Proteome of 7-day-old opium poppy seedlings (variety 157) under normal watering (rows 1–293 of 4690)

Opium poppy (Papaver somniferum) seeds were sown in small pots and grown for one week in a growth chamber with regular watering. Whole seedlings (leaves, stem and root) were then harvested, washed and analysed. The plants served as well-watered controls in a study comparing two varieties that differ in drought tolerance. The study does not say which named variety the code refers to.

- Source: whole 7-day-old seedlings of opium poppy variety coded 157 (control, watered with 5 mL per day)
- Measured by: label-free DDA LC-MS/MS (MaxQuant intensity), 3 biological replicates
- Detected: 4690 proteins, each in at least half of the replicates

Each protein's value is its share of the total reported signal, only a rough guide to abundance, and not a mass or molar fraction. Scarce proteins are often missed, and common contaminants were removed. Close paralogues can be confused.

| Rank | Gene name | Accession | Protein | Amount (%) |
| --- | --- | --- | --- | --- |
| 1 | C5167_040789 | A0A4Y7IK56 | Ribulose bisphosphate carboxylase small chain | 7.8 |
| 2 | C5167_038417 | A0A4Y7IDA4 | 33 kDa subunit of oxygen evolving system of photosystem II | 3 |
| 3 | C5167_001358 | A0A4Y7KYD5 | Histone H4 | 2.6 |
| 4 | C5167_014571 | A0A4Y7J7K9 | Fructose-bisphosphate aldolase | 1.9 |
| 5 | C5167_040465 | A0A4Y7IIH0 | Photosystem II CP47 reaction center protein | 1.3 |
| 6 | C5167_048911 | A0A4Y7KM63 | Ribulose bisphosphate carboxylase small chain | 1.2 |
| 7 | C5167_036488 | A0A4Y7I3V7 | PsbP domain-containing protein | 1.2 |
| 8 | C5167_036655 | A0A4Y7I7A5 | Phosphoglycerate kinase | 1.2 |
| 9 | C5167_008620 | A0A4Y7JY71 | photosystem II | 1 |
| 10 | C5167_038729 | A0A4Y7IA98 | Glyceraldehyde-3-phosphate dehydrogenase | 1 |
| 11 | C5167_050909 | A0A4Y7KU11 | Multifunctional fusion protein | 0.99 |
| 12 | C5167_017296 | A0A4Y7IMB7 | Photosystem I reaction center subunit II, chloroplastic | 0.98 |
| 13 | C5167_009547 | A0A4Y7JXN5 | Chlorophyll a-b binding protein, chloroplastic | 0.96 |
| 14 | C5167_006812 | A0A4Y7JHG9 | Glyceraldehyde-3-phosphate dehydrogenase | 0.85 |
| 15 | C5167_002456 | A0A4Y7L0T5 | Chlorophyll a-b binding protein, chloroplastic | 0.76 |
| 16 | EF1a | A0A451EJ57 | Elongation factor 1-alpha | 0.75 |
| 17 | C5167_043704 | A0A4Y7LA15 | ATP synthase subunit alpha | 0.75 |
| 18 | C5167_023376 | A0A4Y7JM22 | Carbonic anhydrase | 0.73 |
| 19 | C5167_023296 | A0A4Y7JPE3 | Elongation factor Tu | 0.71 |
| 20 | C5167_044045 | A0A4Y7LBB7 | Chlorophyll a-b binding protein, chloroplastic | 0.7 |
| 21 | C5167_008368 | A0A4Y7JXA1 | Chlorophyll a-b binding protein, chloroplastic | 0.63 |
| 22 | C5167_011598 | A0A4Y7I3Z2 | Photosystem II 10 kDa polypeptide, chloroplastic | 0.61 |
| 23 | C5167_048781 | A0A4Y7KLT5 | Transketolase | 0.6 |
| 24 | C5167_018731 | A0A4Y7IN39 | ATP synthase subunit beta | 0.58 |
| 25 | C5167_018925 | A0A4Y7IS02 | Uncharacterized protein | 0.57 |
| 26 | C5167_003478 | A0A4Y7L409 | Actin | 0.52 |
| 27 | C5167_001122 | A0A4Y7KXS7 | RuBisCO large subunit-binding protein subunit alpha | 0.5 |
| 28 | C5167_020842 | A0A4Y7IYA8 | Glutamine synthetase | 0.43 |
| 29 | C5167_019096 | A0A4Y7IT50 | F-ATPase gamma subunit | 0.42 |
| 30 | C5167_042906 | A0A4Y7L6T7 | Uncharacterized protein | 0.42 |
| 31 | C5167_012144 | A0A4Y7IZU9 | N-methylcoclaurine 3'-monooxygenase | 0.41 |
| 32 | C5167_009171 | A0A4Y7JY25 | Chlorophyll a-b binding protein, chloroplastic | 0.41 |
| 33 | C5167_008774 | A0A4Y7JWX7 | (S)-2-hydroxy-acid oxidase | 0.4 |
| 34 | C5167_017157 | A0A4Y7ILR9 | Epimerase domain-containing protein | 0.39 |
| 35 | psaB | A0A125R3B8 | Photosystem I P700 chlorophyll a apoprotein A2 | 0.37 |
| 36 | C5167_021947 | A0A4Y7JJS9 | Glyceraldehyde-3-phosphate dehydrogenase | 0.37 |
| 37 | C5167_038865 | A0A4Y7IAG0 | Photosystem I reaction center subunit N, chloroplastic | 0.37 |
| 38 | C5167_015680 | A0A4Y7J7M6 | Uncharacterized protein | 0.37 |
| 39 | C5167_046004 | A0A4Y7LFB6 | Photosystem I P700 chlorophyll a apoprotein A1 | 0.36 |
| 40 | C5167_045714 | A0A4Y7LE77 | 5-methyltetrahydropteroyltriglutamate--homocysteine S-methyltransferase | 0.35 |
| 41 | C5167_043607 | A0A4Y7L8T8 | Tr-type G domain-containing protein | 0.34 |
| 42 | C5167_043589 | A0A4Y7LA12 | Superoxide dismutase | 0.33 |
| 43 | C5167_038973 | A0A4Y7IB06 | HATPase_c domain-containing protein | 0.33 |
| 44 | C5167_045536 | A0A4Y7LDX7 | Glutamine amidotransferase type-2 domain-containing protein | 0.32 |
| 45 | C5167_045088 | A0A4Y7L9Z6 | Fructose-bisphosphate aldolase | 0.31 |
| 46 | C5167_025519 | A0A4Y7JUQ6 | Histone domain-containing protein | 0.31 |
| 47 | C5167_013348 | A0A4Y7J3H2 | Uncharacterized protein | 0.3 |
| 48 | C5167_049487 | A0A4Y7KMD7 | Phosphoribulokinase | 0.3 |
| 49 | C5167_043035 | A0A4Y7L5I7 | Uncharacterized protein | 0.3 |
| 50 | C5167_014054 | A0A4Y7J318 | Ferredoxin--NADP reductase, chloroplastic | 0.3 |
| 51 | C5167_002667 | A0A4Y7L2B7 | FBPase domain-containing protein | 0.29 |
| 52 | C5167_006522 | A0A4Y7JDJ7 | RRM domain-containing protein | 0.29 |
| 53 | C5167_046914 | A0A4Y7LHY2 | Thioredoxin-dependent peroxiredoxin | 0.29 |
| 54 | C5167_006838 | A0A4Y7JIA9 | Xyloglucan endotransglucosylase/hydrolase | 0.27 |
| 55 | C5167_025322 | A0A4Y7JU30 | Chlorophyll a-b binding protein, chloroplastic | 0.27 |
| 56 | C5167_009199 | A0A4Y7IE96 | Plastoquinol--plastocyanin reductase | 0.27 |
| 57 | C5167_044979 | A0A4Y7LBY5 | Cytochrome f | 0.27 |
| 58 | C5167_005965 | A0A4Y7JCY1 | Tubulin alpha chain | 0.27 |
| 59 | C5167_042824 | A0A4Y7L5M6 | Malate dehydrogenase | 0.27 |
| 60 | C5167_018248 | A0A4Y7IQ49 | Glycine cleavage system P protein | 0.27 |
| 61 | C5167_000705 | A0A4Y7KRM1 | 20 kDa chaperonin, chloroplastic | 0.26 |
| 62 | C5167_034469 | A0A4Y7KGK7 | Adenosylhomocysteinase | 0.26 |
| 63 | C5167_015853 | A0A4Y7J776 | V-ATPase 69 kDa subunit | 0.25 |
| 64 | C5167_045134 | A0A4Y7LDI2 | Phosphopyruvate hydratase | 0.25 |
| 65 | C5167_011068 | A0A4Y7K1Y3 | Catalase | 0.24 |
| 66 | C5167_049453 | A0A4Y7KPD4 | CYTB_NTER domain-containing protein | 0.24 |
| 67 | C5167_025159 | A0A4Y7JTN8 | Uncharacterized protein | 0.24 |
| 68 | C5167_045531 | A0A4Y7LBZ2 | Peptidase A1 domain-containing protein | 0.24 |
| 69 | C5167_008120 | A0A4Y7IH15 | 14_3_3 domain-containing protein | 0.23 |
| 70 | C5167_022264 | A0A4Y7JLF1 | UVR domain-containing protein | 0.23 |
| 71 | C5167_049692 | A0A4Y7KPV5 | AAA domain-containing protein | 0.23 |
| 72 | C5167_043855 | A0A4Y7L8G5 | ATP synthase subunit alpha, mitochondrial | 0.22 |
| 73 | C5167_021337 | A0A4Y7IYN8 | RNA helicase | 0.21 |
| 74 | C5167_047722 | A0A4Y7LHG7 | ATP synthase subunit alpha | 0.21 |
| 75 | C5167_010512 | A0A4Y7K4G9 | Plastocyanin | 0.21 |
| 76 | C5167_049807 | A0A4Y7KQB7 | ADP/ATP translocase | 0.21 |
| 77 | C5167_046706 | A0A4Y7LH05 | Triosephosphate isomerase, cytosolic | 0.2 |
| 78 | C5167_003700 | A0A4Y7L5K2 | Photosystem II protein D1 | 0.2 |
| 79 | C5167_050513 | A0A4Y7KRQ2 | PSII_BNR domain-containing protein | 0.19 |
| 80 | C5167_041198 | A0A4Y7IKE8 | Phosphoglycerate kinase | 0.19 |
| 81 | C5167_000234 | A0A4Y7KUM1 | NAD(P)-bd_dom domain-containing protein | 0.18 |
| 82 | C5167_004542 | A0A4Y7J9R7 | Aquaporin | 0.18 |
| 83 | C5167_006420 | A0A4Y7JH34 | Bet_v_1 domain-containing protein | 0.18 |
| 84 | C5167_046286 | A0A4Y7LFN7 | 5-methyltetrahydropteroyltriglutamate--homocysteine S-methyltransferase | 0.17 |
| 85 | C5167_032138 | A0A4Y7KA30 | Malate dehydrogenase | 0.17 |
| 86 | C5167_000642 | A0A4Y7KT65 | L-ascorbate peroxidase | 0.17 |
| 87 | C5167_006491 | A0A4Y7JHF4 | Ubiquitin | 0.17 |
| 88 | C5167_017592 | A0A4Y7IJU2 | Malate dehydrogenase | 0.17 |
| 89 | C5167_025978 | A0A4Y7JW71 | Tyrosinase_Cu-bd domain-containing protein | 0.17 |
| 90 | C5167_007939 | A0A4Y7JW98 | Serine hydroxymethyltransferase | 0.17 |
| 91 | C5167_003515 | A0A4Y7L2R4 | EF1_GNE domain-containing protein | 0.17 |
| 92 | C5167_010480 | A0A4Y7K4E7 | Vacuolar proton pump subunit B | 0.17 |
| 93 | C5167_049267 | A0A4Y7KLR3 | Large ribosomal subunit protein uL6 alpha-beta domain-containing protein | 0.17 |
| 94 | C5167_034253 | A0A4Y7KCG9 | ACT domain-containing protein ACR | 0.16 |
| 95 | C5167_043705 | A0A4Y7L8X5 | ATP synthase CF0 subunit I | 0.16 |
| 96 | C5167_032102 | A0A4Y7K6Q9 | Chlorophyll a-b binding protein, chloroplastic | 0.16 |
| 97 | C5167_012178 | A0A4Y7IWN1 | TPM_phosphatase domain-containing protein | 0.16 |
| 98 | C5167_010383 | A0A4Y7K1F3 | Ferredoxin--NADP reductase, chloroplastic | 0.16 |
| 99 | C5167_039247 | A0A4Y7IE31 | 40S ribosomal protein SA | 0.16 |
| 100 | C5167_002366 | A0A4Y7KXT8 | 40S ribosomal protein S4 | 0.16 |
| 101 | C5167_042173 | A0A4Y7L5P8 | Photosystem II CP43 reaction center protein | 0.16 |
| 102 | C5167_013290 | A0A4Y7J1T1 | Protein disulfide-isomerase | 0.16 |
| 103 | C5167_050378 | A0A4Y7KNI7 | UTP--glucose-1-phosphate uridylyltransferase | 0.16 |
| 104 | C5167_015173 | A0A4Y7J8D8 | Guanosine nucleotide diphosphate dissociation inhibitor | 0.15 |
| 105 | C5167_000426 | A0A4Y7KSN5 | Aquaporin | 0.15 |
| 106 | C5167_038645 | A0A4Y7I9T1 | AAA domain-containing protein | 0.15 |
| 107 | C5167_002029 | A0A4Y7KZE3 | TOG domain-containing protein | 0.15 |
| 108 | C5167_005274 | A0A4Y7JDV5 | Calmodulin | 0.15 |
| 109 | C5167_045524 | A0A4Y7LBY1 | Alanine--glyoxylate aminotransferase | 0.15 |
| 110 | C5167_038436 | A0A4Y7IDF8 | ATPase F1/V1/A1 complex alpha/beta subunit nucleotide-binding domain-containing protein | 0.15 |
| 111 | C5167_050918 | A0A4Y7KSU2 | Superoxide dismutase | 0.14 |
| 112 | C5167_008532 | A0A4Y7JUT4 | 40S ribosomal protein S18 | 0.14 |
| 113 | C5167_047170 | A0A4Y7LGM8 | 60S acidic ribosomal protein P0 | 0.14 |
| 114 | C5167_024097 | A0A4Y7JQV2 | Photosystem II CP47 reaction center protein | 0.14 |
| 115 | C5167_034349 | A0A4Y7KFJ5 | Plasma membrane ATPase | 0.14 |
| 116 | C5167_043807 | A0A4Y7L6V9 | 9 kDa polypeptide | 0.14 |
| 117 | C5167_015218 | A0A4Y7J8G6 | Chaperonin CPN60-2, mitochondrial | 0.14 |
| 118 | C5167_037897 | A0A4Y7IA95 | glycerate dehydrogenase | 0.14 |
| 119 | C5167_005968 | A0A4Y7JC32 | S4 RNA-binding domain-containing protein | 0.14 |
| 120 | C5167_002787 | A0A4Y7KZ58 | Ribosomal protein S11 | 0.13 |
| 121 | C5167_000117 | A0A4Y7KT87 | D-fructose-1,6-bisphosphate 1-phosphohydrolase | 0.13 |
| 122 | C5167_037801 | A0A4Y7IB28 | Triosephosphate isomerase | 0.13 |
| 123 | C5167_031896 | A0A4Y7K8R7 | Ribosomal_S7 domain-containing protein | 0.13 |
| 124 | C5167_012525 | A0A4Y7J1Z4 | DUF642 domain-containing protein | 0.13 |
| 125 | C5167_042481 | A0A4Y7L6V6 | Uncharacterized protein | 0.13 |
| 126 | C5167_021039 | A0A4Y7IY19 | KH type-2 domain-containing protein | 0.13 |
| 127 | C5167_014274 | A0A4Y7J5T9 | Epimerase domain-containing protein | 0.13 |
| 128 | C5167_032333 | A0A4Y7K7B9 | Nucleoside diphosphate kinase | 0.13 |
| 129 | C5167_023539 | A0A4Y7JPY5 | Peptidyl-prolyl cis-trans isomerase | 0.13 |
| 130 | C5167_008305 | A0A4Y7JX99 | Chlorophyll a-b binding protein, chloroplastic | 0.13 |
| 131 | C5167_007008 | A0A4Y7JI36 | Glutamate-1-semialdehyde 2,1-aminomutase | 0.13 |
| 132 | C5167_037473 | A0A4Y7I6T5 | Aminotran_1_2 domain-containing protein | 0.13 |
| 133 | C5167_050022 | A0A4Y7KQ75 | Gp_dh_N domain-containing protein | 0.13 |
| 134 | C5167_012797 | A0A4Y7J0G9 | Aspartate aminotransferase | 0.13 |
| 135 | C5167_042769 | A0A4Y7L6X2 | Geranylgeranyl reductase | 0.13 |
| 136 | C5167_022625 | A0A4Y7JMA4 | RRM domain-containing protein | 0.12 |
| 137 | C5167_050461 | A0A4Y7KSY9 | 60S ribosomal protein L13 | 0.12 |
| 138 | C5167_033959 | A0A4Y7K6N6 | 14_3_3 domain-containing protein | 0.12 |
| 139 | C5167_008163 | A0A4Y7JWP0 | 40S ribosomal protein S6 | 0.12 |
| 140 | C5167_025219 | A0A4Y7JQR3 | PSI subunit V | 0.12 |
| 141 | C5167_020341 | A0A4Y7IVW0 | Ribosomal protein L30 ferredoxin-like fold domain-containing protein | 0.12 |
| 142 | C5167_020883 | A0A4Y7IXL1 | H(+)-exporting diphosphatase | 0.12 |
| 143 | C5167_014617 | A0A4Y7IMH7 | 40S ribosomal protein S3a | 0.12 |
| 144 | C5167_020110 | A0A4Y7IW98 | Ribosomal_L28e domain-containing protein | 0.12 |
| 145 | C5167_015430 | A0A4Y7J931 | Uncharacterized protein | 0.11 |
| 146 | C5167_048014 | A0A4Y7KKB7 | Tubulin beta chain | 0.11 |
| 147 | C5167_013773 | A0A4Y7J1A0 | 30S ribosomal protein S9, chloroplastic | 0.11 |
| 148 | C5167_001544 | A0A4Y7KZN8 | Ribosomal_L6e_N domain-containing protein | 0.11 |
| 149 | C5167_034800 | A0A4Y7KHJ4 | Chlorophyll a-b binding protein, chloroplastic | 0.11 |
| 150 | C5167_009110 | A0A4Y7K0F2 | NADPH-protochlorophyllide oxidoreductase | 0.11 |
| 151 | C5167_001664 | A0A4Y7KZA9 | S5 DRBM domain-containing protein | 0.11 |
| 152 | C5167_038314 | A0A4Y7I958 | ADP-ribosylation factor | 0.11 |
| 153 | C5167_031853 | A0A4Y7K728 | Serine hydroxymethyltransferase | 0.11 |
| 154 | C5167_024357 | A0A4Y7JSA2 | Thioredoxin domain-containing protein | 0.11 |
| 155 | C5167_019374 | A0A4Y7IQJ1 | Uncharacterized protein | 0.11 |
| 156 | C5167_039340 | A0A4Y7IG36 | Uncharacterized protein | 0.1 |
| 157 | C5167_035633 | A0A4Y7KG19 | Rhodanese domain-containing protein | 0.1 |
| 158 | C5167_003545 | A0A4Y7LI76 | Aquaporin | 0.1 |
| 159 | C5167_015136 | A0A4Y7J8A8 | 40S ribosomal protein S8 | 0.1 |
| 160 | C5167_000857 | A0A4Y7KVD7 | Chlorophyll a-b binding protein, chloroplastic | 0.1 |
| 161 | C5167_004657 | A0A4Y7JBH4 | glutathione transferase | 0.1 |
| 162 | C5167_039712 | A0A4Y7IFE4 | Isocitrate dehydrogenase | 0.1 |
| 163 | C5167_008666 | A0A4Y7JWN1 | Ribosomal protein L5 C-terminal domain-containing protein | 0.1 |
| 164 | C5167_023003 | A0A4Y7JMM8 | Phosphoglucomutase (alpha-D-glucose-1,6-bisphosphate-dependent) | 0.1 |
| 165 | C5167_046353 | A0A4Y7LGA3 | Ribos_L4_asso_C domain-containing protein | 0.099 |
| 166 | C5167_045040 | A0A4Y7L9P3 | 60S acidic ribosomal protein P2 | 0.099 |
| 167 | C5167_038153 | A0A4Y7ICQ3 | S10_plectin domain-containing protein | 0.098 |
| 168 | C5167_047814 | A0A4Y7LK77 | Ribosomal_L2_C domain-containing protein | 0.097 |
| 169 | C5167_001324 | A0A4Y7KV11 | Superoxide dismutase | 0.097 |
| 170 | C5167_000290 | A0A4Y7IM33 | 30S ribosomal protein S8, chloroplastic | 0.097 |
| 171 | C5167_020692 | A0A4Y7IUA5 | Epimerase domain-containing protein | 0.097 |
| 172 | C5167_040675 | A0A4Y7IJ07 | Ribosomal_L18_c domain-containing protein | 0.095 |
| 173 | C5167_020475 | A0A4Y7IWG1 | Ribosomal_S10 domain-containing protein | 0.095 |
| 174 | C5167_044882 | A0A4Y7L978 | Ribosomal_L23eN domain-containing protein | 0.095 |
| 175 | C5167_044245 | A0A4Y7LBK6 | Profilin | 0.094 |
| 176 | C5167_012521 | A0A4Y7J1N1 | GTP-binding nuclear protein | 0.094 |
| 177 | C5167_023182 | A0A4Y7JP24 | 40S ribosomal protein S7 | 0.094 |
| 178 | C5167_032162 | A0A4Y7KAQ7 | Mg-protoporphyrin IX chelatase | 0.094 |
| 179 | C5167_024409 | A0A4Y7JNG2 | Glutathione transferase | 0.093 |
| 180 | C5167_018200 | A0A4Y7IPX5 | Phospholipase D | 0.092 |
| 181 | C5167_005734 | A0A4Y7JEK7 | HATPase_c domain-containing protein | 0.092 |
| 182 | C5167_001824 | A0A4Y7KZV2 | Large ribosomal subunit protein uL1c | 0.091 |
| 183 | C5167_038998 | A0A4Y7IAV9 | FAS1 domain-containing protein | 0.09 |
| 184 | C5167_005858 | A0A4Y7JML5 | Eukaryotic translation initiation factor 5A | 0.09 |
| 185 | C5167_000931 | A0A4Y7KWR6 | Glutaredoxin-dependent peroxiredoxin | 0.09 |
| 186 | C5167_000503 | A0A4Y7KWW7 | Chlorophyll a-b binding protein, chloroplastic | 0.09 |
| 187 | C5167_023370 | A0A4Y7JNL4 | Pterin-binding domain-containing protein | 0.087 |
| 188 | C5167_001126 | A0A4Y7KX84 | Uncharacterized protein | 0.087 |
| 189 | C5167_047947 | A0A4Y7KJE4 | 50S ribosomal protein L5, chloroplastic | 0.087 |
| 190 | C5167_014095 | A0A4Y7J270 | Ribosomal protein L3 | 0.087 |
| 191 | C5167_013787 | A0A4Y7IM11 | D-3-phosphoglycerate dehydrogenase | 0.087 |
| 192 | C5167_005935 | A0A4Y7JM93 | Uncharacterized protein | 0.087 |
| 193 | C5167_002222 | A0A4Y7L0Y7 | Phosphoglycerate mutase (2,3-diphosphoglycerate-independent) | 0.086 |
| 194 | C5167_002815 | A0A4Y7L2A5 | 40S ribosomal protein S17 | 0.086 |
| 195 | C5167_037840 | A0A4Y7IBX6 | HATPase_c domain-containing protein | 0.085 |
| 196 | C5167_002181 | A0A4Y7L0X2 | Non-specific lipid-transfer protein | 0.085 |
| 197 | C5167_001119 | A0A4Y7KXX6 | WD_REPEATS_REGION domain-containing protein | 0.085 |
| 198 | C5167_010168 | A0A4Y7JZG3 | Ribosomal_L18A domain-containing protein | 0.085 |
| 199 | C5167_023585 | A0A4Y7JPU6 | Non-specific lipid-transfer protein | 0.084 |
| 200 | C5167_041099 | A0A4Y7IGX0 | Glycine cleavage system H protein | 0.084 |
| 201 | C5167_019149 | A0A4Y7IPB0 | Uncharacterized protein | 0.084 |
| 202 | C5167_019412 | A0A4Y7IU79 | Ribosomal_L18e/L15P domain-containing protein | 0.083 |
| 203 | C5167_006832 | A0A4Y7JHL4 | 60S ribosomal protein L21 | 0.082 |
| 204 | C5167_032571 | A0A4Y7KBP6 | Actin | 0.082 |
| 205 | C5167_009396 | A0A4Y7JX98 | Peptidase A1 domain-containing protein | 0.082 |
| 206 | C5167_032678 | A0A4Y7KC63 | Rubredoxin-like domain-containing protein | 0.082 |
| 207 | C5167_018913 | A0A4Y7ISM0 | Hydrophob_seed domain-containing protein | 0.082 |
| 208 | C5167_032132 | A0A4Y7K939 | Uncharacterized protein | 0.082 |
| 209 | C5167_016907 | A0A4Y7IHW2 | Cysteine protease | 0.082 |
| 210 | C5167_046402 | A0A4Y7LHI5 | Ribosomal protein L11 C-terminal domain-containing protein | 0.081 |
| 211 | C5167_018807 | A0A4Y7IRG3 | FecR protein domain-containing protein | 0.081 |
| 212 | C5167_005323 | A0A4Y7JD91 | Glutamine synthetase | 0.081 |
| 213 | C5167_043718 | A0A4Y7L854 | Photosystem I reaction center subunit VI | 0.08 |
| 214 | C5167_023360 | A0A4Y7JKJ6 | Peptidylprolyl isomerase | 0.08 |
| 215 | C5167_039077 | A0A4Y7IEM1 | Uncharacterized protein | 0.08 |
| 216 | C5167_022718 | A0A4Y7JK82 | 40S ribosomal protein S19 | 0.08 |
| 217 | C5167_040660 | A0A4Y7IIZ7 | Cysteine synthase | 0.079 |
| 218 | C5167_035671 | A0A4Y7KHB0 | 60S ribosomal protein L7a | 0.078 |
| 219 | C5167_037432 | A0A4Y7I6C4 | KOW domain-containing protein | 0.078 |
| 220 | C5167_006512 | A0A4Y7JEH5 | Nucleoside diphosphate kinase | 0.078 |
| 221 | C5167_002888 | A0A4Y7L342 | Peptidylprolyl isomerase | 0.077 |
| 222 | C5167_003597 | A0A4Y7JN60 | 60S ribosomal protein L23 | 0.077 |
| 223 | C5167_003188 | A0A4Y7L2X2 | TPR_REGION domain-containing protein | 0.075 |
| 224 | C5167_019471 | A0A4Y7IU80 | Fructose-bisphosphate aldolase | 0.075 |
| 225 | C5167_045399 | A0A4Y7LDA2 | Ribosomal_L16 domain-containing protein | 0.075 |
| 226 | C5167_001369 | A0A4Y7KXV2 | GLOBIN domain-containing protein | 0.075 |
| 227 | C5167_037522 | A0A4Y7I6Z0 | RRM domain-containing protein | 0.074 |
| 228 | C5167_015018 | A0A4Y7J8B5 | Large ribosomal subunit protein uL3c | 0.074 |
| 229 | C5167_006912 | A0A4Y7JHU6 | Mg-por_mtran_C domain-containing protein | 0.072 |
| 230 | C5167_015355 | A0A4Y7J8X8 | Ribose-5-phosphate isomerase | 0.072 |
| 231 | C5167_017762 | A0A4Y7IKB7 | 14_3_3 domain-containing protein | 0.071 |
| 232 | C5167_045921 | A0A4Y7LD38 | Small ribosomal subunit protein cS22 | 0.071 |
| 233 | C5167_034292 | A0A4Y7KCG1 | Pyr_redox_2 domain-containing protein | 0.071 |
| 234 | C5167_025932 | A0A4Y7JWT9 | LRRNT_2 domain-containing protein | 0.071 |
| 235 | C5167_004839 | A0A4Y7JCR8 | Tubulin beta chain | 0.071 |
| 236 | C5167_036672 | A0A4Y7I8J6 | Hydroxymethylbilane synthase | 0.071 |
| 237 | C5167_049839 | A0A4Y7KNB6 | EF1_GNE domain-containing protein | 0.071 |
| 238 | C5167_019122 | A0A4Y7ISK2 | Aconitate hydratase | 0.07 |
| 239 | C5167_003583 | A0A4Y7KW21 | Malate dehydrogenase (NADP(+)) | 0.07 |
| 240 | C5167_009912 | A0A4Y7IA37 | Knot1 domain-containing protein | 0.07 |
| 241 | C5167_010919 | A0A4Y7K2T2 | 14_3_3 domain-containing protein | 0.07 |
| 242 | C5167_047728 | A0A4Y7LJS2 | V-type proton ATPase subunit E | 0.07 |
| 243 | C5167_024206 | A0A4Y7JNZ7 | enoyl-[acyl-carrier-protein] reductase (NADH) | 0.07 |
| 244 | C5167_050158 | A0A4Y7KQL4 | UDP-arabinopyranose mutase | 0.07 |
| 245 | C5167_050921 | A0A4Y7KU21 | Cytochrome f | 0.069 |
| 246 | C5167_017278 | A0A4Y7IL70 | Peptidyl-prolyl cis-trans isomerase | 0.069 |
| 247 | C5167_042527 | A0A4Y7L5P4 | acetyl-CoA C-acyltransferase | 0.069 |
| 248 | C5167_048765 | A0A4Y7KMX2 | Ribosomal_S13_N domain-containing protein | 0.068 |
| 249 | C5167_034804 | A0A4Y7KC98 | CYTOSOL_AP domain-containing protein | 0.068 |
| 250 | C5167_003398 | A0A4Y7KXZ5 | RRM domain-containing protein | 0.068 |
| 251 | C5167_017154 | A0A4Y7IMN2 | Small ribosomal subunit protein bS1c | 0.067 |
| 252 | C5167_005297 | A0A4Y7JDX5 | Ribosomal_L2_C domain-containing protein | 0.067 |
| 253 | C5167_015086 | A0A4Y7J8Y1 | Calreticulin | 0.067 |
| 254 | C5167_046806 | A0A4Y7LH94 | Aldo_ket_red domain-containing protein | 0.067 |
| 255 | C5167_022081 | A0A4Y7JHV7 | UVR domain-containing protein | 0.067 |
| 256 | C5167_017458 | A0A4Y7IJG1 | D-fructose-1,6-bisphosphate 1-phosphohydrolase | 0.067 |
| 257 | C5167_017190 | A0A4Y7IIP9 | Dihydrolipoyl dehydrogenase | 0.066 |
| 258 | C5167_024419 | A0A4Y7JNJ0 | CRAL-TRIO domain-containing protein | 0.066 |
| 259 | C5167_042797 | A0A4Y7L6F9 | Ribosomal_L14e domain-containing protein | 0.065 |
| 260 | C5167_003367 | A0A4Y7L3B3 | GrpE protein homolog | 0.065 |
| 261 | C5167_032909 | A0A4Y7KCX3 | Aminotran_1_2 domain-containing protein | 0.065 |
| 262 | C5167_005534 | A0A4Y7JE93 | GST N-terminal domain-containing protein | 0.065 |
| 263 | C5167_008779 | A0A4Y7JYM1 | mitochondrial processing peptidase | 0.065 |
| 264 | EFTS | A0A4Y7IUW3 | Elongation factor Ts, mitochondrial | 0.064 |
| 265 | C5167_047758 | A0A4Y7LHK0 | CAAD domain-containing protein | 0.064 |
| 266 | C5167_018286 | A0A4Y7ILV2 | FAS1 domain-containing protein | 0.064 |
| 267 | C5167_025041 | A0A4Y7JT89 | LRRNT_2 domain-containing protein | 0.063 |
| 268 | C5167_045989 | A0A4Y7LES6 | NAC-A/B domain-containing protein | 0.063 |
| 269 | C5167_006935 | A0A4Y7JGH1 | Glucose-1-phosphate adenylyltransferase | 0.063 |
| 270 | C5167_036375 | A0A4Y7I6T9 | Phosphoenolpyruvate carboxylase | 0.062 |
| 271 | C5167_032617 | A0A4Y7KC18 | PEROXIDASE_4 domain-containing protein | 0.062 |
| 272 | C5167_003584 | A0A4Y7KWA8 | 50S ribosomal protein L9, chloroplastic | 0.062 |
| 273 | C5167_005195 | A0A4Y7JDM1 | PAP_fibrillin domain-containing protein | 0.062 |
| 274 | C5167_012849 | A0A4Y7IZG9 | Elongation factor G, chloroplastic | 0.061 |
| 275 | C5167_011683 | A0A4Y7K576 | Histone H2A | 0.061 |
| 276 | C5167_017315 | A0A4Y7IN42 | Cysteine synthase | 0.061 |
| 277 | C5167_031854 | A0A4Y7K9F6 | Adenosylhomocysteinase | 0.06 |
| 278 | C5167_006720 | A0A4Y7JH82 | Uncharacterized protein | 0.06 |
| 279 | C5167_022932 | A0A4Y7JN00 | 14_3_3 domain-containing protein | 0.059 |
| 280 | C5167_038585 | A0A4Y7ID99 | M16C_associated domain-containing protein | 0.059 |
| 281 | rps7 | A0A125R3F9 | 30S ribosomal protein S7, chloroplastic | 0.059 |
| 282 | C5167_025457 | A0A4Y7JRJ0 | Uncharacterized protein | 0.059 |
| 283 | C5167_049941 | A0A4Y7KNM5 | HABP4_PAI-RBP1 domain-containing protein | 0.058 |
| 284 | C5167_036983 | A0A4Y7I973 | ATP synthase 24 kDa subunit, mitochondrial | 0.057 |
| 285 | C5167_046735 | A0A4Y7LG83 | 60S ribosomal protein L36 | 0.057 |
| 286 | C5167_013030 | A0A4Y7J283 | Isoleucyl-tRNA synthetase | 0.057 |
| 287 | C5167_042175 | A0A4Y7L336 | Photosystem II D2 protein | 0.056 |
| 288 | C5167_043995 | A0A4Y7L8W8 | 40S ribosomal protein S15 | 0.056 |
| 289 | C5167_033888 | A0A4Y7K6Z1 | Thylakoid lumenal protein TL20.3, chloroplastic | 0.056 |
| 290 | C5167_042747 | A0A4Y7L713 | Malate dehydrogenase | 0.056 |
| 291 | C5167_050845 | A0A4Y7KTC5 | Uncharacterized protein | 0.055 |
| 292 | C5167_010575 | A0A4Y7K3G6 | Expansin-like EG45 domain-containing protein | 0.055 |
| 293 | C5167_022330 | A0A4Y7JLB9 | Peptidylprolyl isomerase | 0.055 |

The most abundant proteins are dominated by photosynthesis: Rubisco small subunits, the 33 kDa oxygen-evolving protein, photosystem I and II subunits, light-harvesting chlorophyll a-b binding proteins and Calvin cycle enzymes such as phosphoglycerate kinase and phosphoribulokinase. N-methylcoclaurine 3'-monooxygenase, a cytochrome P450 of the benzylisoquinoline alkaloid pathway that leads to morphine, ranks among the abundant proteins, which reflects the alkaloid metabolism typical of this species.